## MYL9 (Myosin light chain 9), Equus caballus

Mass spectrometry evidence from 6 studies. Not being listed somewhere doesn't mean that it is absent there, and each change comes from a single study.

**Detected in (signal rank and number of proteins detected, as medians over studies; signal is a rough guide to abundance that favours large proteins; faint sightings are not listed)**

* deep digital flexor tendon; no. 85 of 3900 (1 study)
* superficial digital flexor tendon; no. 97 of 4600 (1 study)
* common digital extensor tendon; no. 96 of 3800 (1 study)
* endometrium; no. 350 of 2000 (1 study)
* left atrium; no. 780 of 3100 (3 studies, 380 to 3100)
* myofibroblasts; no. 960 of 3200 (1 study)
* left ventricle; no. 1400 of 3600 (2 studies, 530 to 2300)
* right atrium; no. 1700 of 3900 (2 studies, 630 to 2700)
* right ventricle; no. 2500 of 4600 (1 study)